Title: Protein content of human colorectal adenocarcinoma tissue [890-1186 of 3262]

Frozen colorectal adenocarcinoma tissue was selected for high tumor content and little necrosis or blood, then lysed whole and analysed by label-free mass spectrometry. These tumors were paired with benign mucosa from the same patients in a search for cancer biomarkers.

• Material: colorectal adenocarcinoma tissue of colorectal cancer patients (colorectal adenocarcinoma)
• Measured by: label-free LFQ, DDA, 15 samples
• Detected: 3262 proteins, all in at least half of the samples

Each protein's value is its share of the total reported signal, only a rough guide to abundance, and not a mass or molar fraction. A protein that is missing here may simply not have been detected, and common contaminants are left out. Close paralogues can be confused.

gene,description,share (ppm),detected_in
ARL6IP5,PRA1 family protein 3,130,15/15
MLEC,Malectin,130,15/15
TXNRD1,"Thioredoxin reductase 1, cytoplasmic",130,15/15
DLST,"Dihydrolipoyllysine-residue succinyltransferase component of 2-oxoglutarate dehydrogenase complex, mitochondrial",130,15/15
NASP,Nuclear autoantigenic sperm protein,130,15/15
RPL13,Large ribosomal subunit protein eL13,120,15/15
MARS1,"Methionine--tRNA ligase, cytoplasmic",120,15/15
HMGCS2,"Hydroxymethylglutaryl-CoA synthase, mitochondrial",120,12/15
PSMD7,26S proteasome non-ATPase regulatory subunit 7,120,15/15
RAB5C,Ras-related protein Rab-5C,120,15/15
GDI1,Rab GDP dissociation inhibitor alpha,120,15/15
SLC25A1,"Tricarboxylate transport protein, mitochondrial",120,15/15
PAPSS2,Bifunctional 3'-phosphoadenosine 5'-phosphosulfate synthase 2,120,15/15
EFEMP1,EGF-containing fibulin-like extracellular matrix protein 1,120,15/15
F2,Prothrombin,120,15/15
NUCB1,Nucleobindin-1,120,15/15
DHRS7,Dehydrogenase/reductase SDR family member 7,120,15/15
SF3A1,Splicing factor 3A subunit 1,120,15/15
HSPA2,Heat shock-related 70 kDa protein 2,120,14/15
TTLL12,Tubulin--tyrosine ligase-like protein 12,120,15/15
HACD3,Very-long-chain (3R)-3-hydroxyacyl-CoA dehydratase 3,120,15/15
PSMC1,26S proteasome regulatory subunit 4,120,15/15
B4DSI9,"cDNA FLJ56483, highly similar to Eukaryotic translation initiation factor 4 gamma 1",120,15/15
AKAP12,A-kinase anchor protein 12,120,13/15
PPP1R7,Protein phosphatase 1 regulatory subunit 7,120,15/15
RPS29,Small ribosomal subunit protein uS14,120,14/15
H0YC42,Tumor protein D52,120,15/15
OTULIN,Ubiquitin thioesterase otulin,120,9/15
CTPS1,CTP synthase 1,120,15/15
PDHB,"Pyruvate dehydrogenase E1 component subunit beta, mitochondrial",120,15/15
VPS29,Vacuolar protein sorting-associated protein 29,120,15/15
PSMB6,Proteasome subunit beta type-6,120,14/15
TPD52L2,Tumor protein D54,120,15/15
HEXA,Beta-hexosaminidase,120,15/15
RPS10,,120,12/15
ABRACL,Costars family protein ABRACL,120,11/15
MCCC2,"Methylcrotonoyl-CoA carboxylase beta chain, mitochondrial",120,15/15
GLRX,Glutaredoxin-1,120,15/15
PSMD3,26S proteasome non-ATPase regulatory subunit 3,120,15/15
HIBADH,"3-hydroxyisobutyrate dehydrogenase, mitochondrial",120,15/15
PTMA,Prothymosin alpha,120,10/15
LAMP1,Lysosome-associated membrane glycoprotein 1,120,15/15
C11orf54,Ester hydrolase C11orf54,120,15/15
CAMK2D,Calcium/calmodulin-dependent protein kinase type II subunit delta,120,15/15
CYRIB,CYFIP-related Rac1 interactor B,120,15/15
KPNA3,Importin subunit alpha-4,120,15/15
GFUS,GDP-L-fucose synthase,120,15/15
PUF60,Poly(U)-binding-splicing factor PUF60,120,15/15
S100A4,Protein S100-A4,120,15/15
DIAPH1,Protein diaphanous homolog 1,120,15/15
TXNL1,Thioredoxin-like protein 1,120,15/15
LRP1,Prolow-density lipoprotein receptor-related protein 1,120,15/15
EML4,Echinoderm microtubule-associated protein-like 4,120,15/15
HLA-DRA,"HLA class II histocompatibility antigen, DR alpha chain",120,15/15
HPRT1,Hypoxanthine-guanine phosphoribosyltransferase,120,15/15
VPS4B,Vacuolar protein sorting-associated protein 4B,120,15/15
CACYBP,Calcyclin-binding protein,120,15/15
UPF1,Regulator of nonsense transcripts 1,120,15/15
ASPN,Asporin,120,14/15
TNKS1BP1,182 kDa tankyrase-1-binding protein,120,15/15
RPL23A,Large ribosomal subunit protein uL23,120,15/15
NNT,"NAD(P) transhydrogenase, mitochondrial",120,15/15
LRG1,Leucine-rich alpha-2-glycoprotein,120,15/15
PRPS2,Ribose-phosphate pyrophosphokinase 2,120,15/15
KPNA4,Importin subunit alpha-3,120,15/15
PAFAH1B3,Platelet-activating factor acetylhydrolase IB subunit alpha1,120,15/15
CHMP4B,Charged multivesicular body protein 4b,120,15/15
CCAR2,Cell cycle and apoptosis regulator protein 2,120,15/15
AZU1,Azurocidin,110,15/15
ABHD11,sn-1-specific diacylglycerol lipase ABHD11,110,15/15
TSPO,Translocator protein,110,15/15
GPX1,Glutathione peroxidase 1,110,15/15
AK3,"GTP:AMP phosphotransferase AK3, mitochondrial",110,15/15
HNRNPH3,Heterogeneous nuclear ribonucleoprotein H3,110,15/15
TPP2,Tripeptidyl-peptidase 2,110,15/15
BID,BH3-interacting domain death agonist,110,15/15
NDUFA5,NADH dehydrogenase [ubiquinone] 1 alpha subcomplex subunit 5,110,15/15
AGT,Angiotensinogen,110,15/15
G3BP1,Ras GTPase-activating protein-binding protein 1,110,15/15
TFF3,Trefoil factor 3,110,13/15
OSTF1,Osteoclast-stimulating factor 1,110,15/15
RPS6,Small ribosomal subunit protein eS6,110,15/15
PAFAH1B1,Platelet-activating factor acetylhydrolase IB subunit beta,110,15/15
ARL1,ADP-ribosylation factor-like protein 1,110,15/15
DNAJC8,DnaJ homolog subfamily C member 8,110,15/15
RPL18,Large ribosomal subunit protein eL18,110,15/15
PDCD6,Programmed cell death protein 6,110,15/15
CES1,Liver carboxylesterase 1,110,14/15
SF3B2,Splicing factor 3B subunit 2,110,15/15
RNASE2,Non-secretory ribonuclease,110,15/15
UQCRH,"Cytochrome b-c1 complex subunit 6, mitochondrial",110,15/15
RNF213,E3 ubiquitin-protein ligase RNF213,110,14/15
CPT2,"Carnitine O-palmitoyltransferase 2, mitochondrial",110,15/15
CYBB,NADPH oxidase 2,110,15/15
DAZAP1,DAZ-associated protein 1,110,15/15
PDHA1,"Pyruvate dehydrogenase E1 component subunit alpha, somatic form, mitochondrial",110,15/15
UBA6,Ubiquitin-like modifier-activating enzyme 6,110,15/15
UTRN,Utrophin,110,15/15
FERMT3,Fermitin family homolog 3,110,15/15
ACOX1,Peroxisomal acyl-coenzyme A oxidase 1,110,15/15
SERPING1,Plasma protease C1 inhibitor,110,15/15
ACADM,"Medium-chain specific acyl-CoA dehydrogenase, mitochondrial",110,15/15
DYNC1I2,Cytoplasmic dynein 1 intermediate chain 2,110,15/15
C1S,Complement C1s subcomponent,110,15/15
PARP4,Protein mono-ADP-ribosyltransferase PARP4,110,15/15
NAP1L4,Nucleosome assembly protein 1-like 4,110,15/15
A8K413,"NADH dehydrogenase [ubiquinone] 1 alpha subcomplex subunit 10, mitochondrial",110,15/15
ITGB2,Integrin beta,110,15/15
PRMT1,Protein arginine N-methyltransferase 1,110,15/15
MTX2,Metaxin-2,110,15/15
HMGB2,High mobility group protein B2,110,15/15
PSMD5,26S proteasome non-ATPase regulatory subunit 5,110,15/15
ADH1C,Alcohol dehydrogenase 1C,110,10/15
FLII,Protein flightless-1 homolog,110,15/15
DBNL,Drebrin-like protein,110,15/15
SEC61A1,Protein transport protein Sec61 subunit alpha isoform 1,100,15/15
HARS1,"Histidine--tRNA ligase, cytoplasmic",100,15/15
NT5C2,Cytosolic purine 5'-nucleotidase,100,15/15
PAK2,Serine/threonine-protein kinase PAK 2,100,15/15
FUBP1,Far upstream element-binding protein 1,100,15/15
YARS1,"Tyrosine--tRNA ligase, cytoplasmic",100,15/15
TRA2B,Transformer-2 protein homolog beta,100,15/15
SSBP1,"Single-stranded DNA-binding protein, mitochondrial",100,15/15
ACAA1,"3-ketoacyl-CoA thiolase, peroxisomal",100,15/15
H2AZ2/H2AZ1,Histone H2A.V,100,15/15
MAOA,Amine oxidase [flavin-containing] A,100,15/15
RBM14,RNA-binding protein 14,100,15/15
HNRNPH2,Heterogeneous nuclear ribonucleoprotein H2,100,15/15
EIF3M,Eukaryotic translation initiation factor 3 subunit M,100,15/15
PDCD11,Protein RRP5 homolog,100,10/15
CYFIP1,Cytoplasmic FMR1-interacting protein 1,100,15/15
IDH3A,"Isocitrate dehydrogenase [NAD] subunit alpha, mitochondrial",100,15/15
ATP6V1E1,V-type proton ATPase subunit E 1,100,15/15
RBM3,RNA-binding protein 3,100,14/15
CPNE3,Copine-3,100,15/15
LMAN2,Vesicular integral-membrane protein VIP36,100,15/15
SCFD1,Sec1 family domain-containing protein 1,100,15/15
SF3A3,Splicing factor 3A subunit 3,100,15/15
PPP1CA,Serine/threonine-protein phosphatase PP1-alpha catalytic subunit,100,15/15
PPP1R12A,Protein phosphatase 1 regulatory subunit 12A,100,15/15
PDCD4,Programmed cell death protein 4,100,15/15
UFL1,E3 UFM1-protein ligase 1,100,15/15
PSMD6,26S proteasome non-ATPase regulatory subunit 6,100,15/15
RPS28,Small ribosomal subunit protein eS28,100,15/15
GALM,Galactose mutarotase,100,15/15
SLC25A13,"Electrogenic aspartate/glutamate antiporter SLC25A13, mitochondrial",100,15/15
LYPLA2,Acyl-protein thioesterase 2,100,15/15
NIT2,Omega-amidase NIT2,100,15/15
NOMO2/NOMO3,BOS complex subunit NOMO2,100,15/15
SLC3A2,Amino acid transporter heavy chain SLC3A2,100,14/15
LMAN1,Protein ERGIC-53,100,15/15
INF2,Inverted formin-2,99,15/15
PML,Protein PML,99,15/15
SSR4,Translocon-associated protein subunit delta,99,15/15
GLRX3,Glutaredoxin-3,99,15/15
SRSF7,Serine/arginine-rich splicing factor 7,99,15/15
OXCT1,"Succinyl-CoA:3-ketoacid coenzyme A transferase 1, mitochondrial",99,15/15
ERLIN2,Erlin-2,98,15/15
NAP1L1,Nucleosome assembly protein 1-like 1,98,15/15
INPP1,Inositol polyphosphate 1-phosphatase,98,13/15
Q9NXW1,Translationally-controlled tumor protein,98,15/15
COL15A1,Collagen alpha-1(XV) chain,98,15/15
ETFB,Electron transfer flavoprotein subunit beta,98,15/15
HIBCH,"3-hydroxyisobutyryl-CoA hydrolase, mitochondrial",98,15/15
AHSA1,Activator of 90 kDa heat shock protein ATPase homolog 1,98,15/15
EIF3I,Eukaryotic translation initiation factor 3 subunit I,98,15/15
THY1,Thy-1 membrane glycoprotein,98,15/15
GORASP2,Golgi reassembly-stacking protein 2,97,15/15
DDX6,Probable ATP-dependent RNA helicase DDX6,97,15/15
GLB1,Beta-galactosidase,97,15/15
FARSB,Phenylalanine--tRNA ligase beta subunit,97,15/15
APOA4,Apolipoprotein A-IV,97,15/15
DKC1,H/ACA ribonucleoprotein complex subunit DKC1,97,15/15
TM9SF3,Transmembrane 9 superfamily member 3,96,14/15
CPPED1,Serine/threonine-protein phosphatase CPPED1,96,15/15
BLVRA,Biliverdin reductase A,96,15/15
GALK1,Galactokinase,96,15/15
C5,Complement C5,96,15/15
RPS15,40S ribosomal protein S15,96,15/15
FKBP2,Peptidyl-prolyl cis-trans isomerase FKBP2,95,15/15
TAP1,Antigen peptide transporter 1,95,13/15
GRN,Progranulin,95,15/15
TBRG4,FAST kinase domain-containing protein 4,95,14/15
RANBP1,Ran-specific GTPase-activating protein,94,15/15
AAAS,Aladin,94,9/15
RAVER1,Ribonucleoprotein PTB-binding 1,94,15/15
RPL14,Large ribosomal subunit protein eL14,94,15/15
NAGK,N-acetyl-D-glucosamine kinase,94,15/15
DYNC1LI2,Cytoplasmic dynein 1 light intermediate chain 2,93,15/15
NSUN2,RNA cytosine C(5)-methyltransferase NSUN2,93,15/15
RPS20,Small ribosomal subunit protein uS10,93,15/15
RPL19,Large ribosomal subunit protein eL19,93,15/15
TM9SF2,Transmembrane 9 superfamily member 2,93,14/15
H1-0,Histone H1.0,93,14/15
BZW1,eIF5-mimic protein 2,93,15/15
MISP,Mitotic interactor and substrate of PLK1,93,14/15
DNPH1,5-hydroxymethyl-dUMP N-hydrolase,93,15/15
DPY30,Protein dpy-30 homolog,93,15/15
RPL10A,Large ribosomal subunit protein uL1,93,15/15
EIF4A2,Eukaryotic initiation factor 4A-II,93,15/15
EIF3G,Eukaryotic translation initiation factor 3 subunit G,92,15/15
PITRM1,"Presequence protease, mitochondrial",92,15/15
CTSS,Cathepsin S,92,15/15
RPS18,Small ribosomal subunit protein uS13,92,15/15
NACA,"Nascent polypeptide-associated complex subunit alpha, muscle-specific form",92,15/15
PKP3,Plakophilin-3,91,14/15
RPL17,Large ribosomal subunit protein uL22,91,15/15
RPL27A,Large ribosomal subunit protein uL15,91,15/15
DNAJC3,DnaJ homolog subfamily C member 3,91,14/15
PRMT5,Protein arginine N-methyltransferase 5,90,15/15
RPL32,Large ribosomal subunit protein eL32,90,15/15
HK2,Hexokinase-2,90,15/15
RAB14,Ras-related protein Rab-14,90,15/15
MTCH2,Mitochondrial carrier homolog 2,90,15/15
SSR1,Translocon-associated protein subunit alpha,90,15/15
ADD3,Gamma-adducin,90,15/15
PTPA,Serine/threonine-protein phosphatase 2A activator,90,15/15
ATP5MF,"ATP synthase F(0) complex subunit f, mitochondrial",90,15/15
SMS,Spermine synthase,89,15/15
EIF1,Eukaryotic translation initiation factor 1,89,15/15
ACOT2,"Acyl-coenzyme A thioesterase 2, mitochondrial",89,15/15
FUS,RNA-binding protein FUS,89,15/15
PDLIM4,PDZ and LIM domain protein 4,89,14/15
UCHL1,Ubiquitin carboxyl-terminal hydrolase isozyme L1,89,13/15
ALYREF,THO complex subunit 4,89,15/15
ETF1,Eukaryotic peptide chain release factor subunit 1,89,15/15
GGCT,Gamma-glutamylcyclotransferase,88,15/15
SCCPDH,Saccharopine dehydrogenase-like oxidoreductase,88,15/15
LSM7,U6 snRNA-associated Sm-like protein LSm7,88,15/15
HLA-B,"HLA class I histocompatibility antigen, B alpha chain",88,15/15
USP9X,Ubiquitin carboxyl-terminal hydrolase 9X,88,15/15
GMPS,GMP synthase [glutamine-hydrolyzing],87,15/15
ANP32B,Acidic leucine-rich nuclear phosphoprotein 32 family member B,87,15/15
KANK2,KN motif and ankyrin repeat domain-containing protein 2,87,13/15
FBL,rRNA 2'-O-methyltransferase fibrillarin,87,15/15
ST13/ST13P5/ST13P4,Hsc70-interacting protein,87,15/15
NCKAP1,Nck-associated protein 1,86,15/15
FBLN2,Fibulin-2,86,14/15
NUP93,Nuclear pore complex protein Nup93,86,15/15
SF3B4,Splicing factor 3B subunit 4,86,15/15
TKFC,Triokinase/FMN cyclase,86,15/15
HNMT,Histamine N-methyltransferase,86,15/15
RPS23,Small ribosomal subunit protein uS12,86,15/15
GET3,ATPase GET3,85,15/15
TRMT10C,tRNA methyltransferase 10 homolog C,85,13/15
SUPT16H,FACT complex subunit SPT16,85,15/15
GPD1L,Glycerol-3-phosphate dehydrogenase 1-like protein,85,15/15
NDUFS2,"NADH dehydrogenase [ubiquinone] iron-sulfur protein 2, mitochondrial",85,15/15
ATP5PF,"ATP synthase peripheral stalk subunit F6, mitochondrial",85,15/15
STK24,Serine/threonine-protein kinase 24,85,15/15
NDUFS3,"NADH dehydrogenase [ubiquinone] iron-sulfur protein 3, mitochondrial",85,15/15
SNRPA1,U2 small nuclear ribonucleoprotein A',85,15/15
GTF2I,General transcription factor II-I,85,15/15
PGLYRP2,N-acetylmuramoyl-L-alanine amidase,85,15/15
AKR7A2,Aflatoxin B1 aldehyde reductase member 2,84,15/15
LSM2,U6 snRNA-associated Sm-like protein LSm2,84,14/15
XRN2,5'-3' exoribonuclease 2,84,15/15
ABHD10,"Palmitoyl-protein thioesterase ABHD10, mitochondrial",84,15/15
HSDL2,Hydroxysteroid dehydrogenase-like protein 2,83,15/15
PTGES2,Prostaglandin E synthase 2,83,15/15
PSMB7,Proteasome subunit beta type-7,83,15/15
ELAVL1,ELAV-like protein 1,83,15/15
PUDP,Pseudouridine-5'-phosphatase,83,15/15
ARPC5,Actin-related protein 2/3 complex subunit 5,82,15/15
AGL,Glycogen debranching enzyme,82,15/15
PXN,Paxillin,82,15/15
PSPC1,Paraspeckle component 1,82,15/15
PADI2,Protein-arginine deiminase type-2,82,15/15
ADK,Adenosine kinase,82,15/15
GMPPB,Mannose-1-phosphate guanylyltransferase catalytic subunit beta,82,15/15
COL4A1,Collagen alpha-1(IV) chain,82,15/15
CARS1,"Cysteine--tRNA ligase, cytoplasmic",82,15/15
RANBP2,E3 SUMO-protein ligase RanBP2,82,14/15
RPL23,Large ribosomal subunit protein uL14,82,14/15
EIF4G2,Eukaryotic translation initiation factor 4 gamma 2,81,15/15
MAT2B,Methionine adenosyltransferase 2 subunit beta,81,15/15
PFAS,Phosphoribosylformylglycinamidine synthase,81,15/15
PSMD14,26S proteasome non-ATPase regulatory subunit 14,81,15/15
YBX3,Y-box-binding protein 3,81,15/15
UBR4,E3 ubiquitin-protein ligase UBR4,81,15/15
PSMB4,Proteasome subunit beta type-4,81,15/15
COL1A1,Collagen alpha-1(I) chain,81,15/15
CHD4,Chromodomain-helicase-DNA-binding protein 4,81,14/15
RPS16,Small ribosomal subunit protein uS9,81,15/15
RPS6KA1,Ribosomal protein S6 kinase alpha-1,81,15/15
SUGT1,Protein SGT1 homolog,81,15/15
CAPRIN1,Caprin-1,80,15/15
ELOB,Elongin-B,80,15/15
STX7,Syntaxin-7,80,14/15
RUVBL2,RuvB-like 2,80,15/15
MYO1B,Unconventional myosin-Ib,80,14/15
P4HA1,Prolyl 4-hydroxylase subunit alpha-1,79,15/15
GSTM3,Glutathione S-transferase Mu 3,79,15/15
SLC25A11,Mitochondrial 2-oxoglutarate/malate carrier protein,79,15/15
AKR1C3,Aldo-keto reductase family 1 member C3,79,15/15
GRB2,Growth factor receptor-bound protein 2,79,15/15
ANP32E,Acidic leucine-rich nuclear phosphoprotein 32 family member E,79,13/15